Plasmodium falciparum PF3D7_0409100 (U4/U6 small nuclear ribonucleoprotein PRP31, putative) [C0H4A0]

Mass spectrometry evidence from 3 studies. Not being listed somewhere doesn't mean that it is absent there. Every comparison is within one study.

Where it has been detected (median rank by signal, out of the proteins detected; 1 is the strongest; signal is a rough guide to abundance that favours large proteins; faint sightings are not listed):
  gametocytes; no. 1000 of 4300 (1 study)
  cultured cells; no. 1600 of 3800 (2 studies, 1400 to 1800)
  asexual blood stage (Plasmodium falciparum with Homo sapiens); no. 2800 of 5900 (1 study)